# GCAT – Aminotran_1_2 domain-containing protein in Gallus gallus

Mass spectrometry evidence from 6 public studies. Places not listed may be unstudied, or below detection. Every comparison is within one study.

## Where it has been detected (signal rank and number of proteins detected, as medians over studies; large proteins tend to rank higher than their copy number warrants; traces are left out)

- liver; no. 460 of 3300 (2 studies, 280 to 640)
- midbrain; no. 970 of 5800 (1 study)
- chondrogenic micromass culture; no. 1000 of 5900 (1 study)
- skeletal muscle; no. 500 of 1000 (1 study)
- brain; no. 1900 of 6300 (1 study)

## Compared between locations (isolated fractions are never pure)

- migrasomes (trypsin) vs cell body, in Gallus gallus embryo cells: 2x higher (n=2)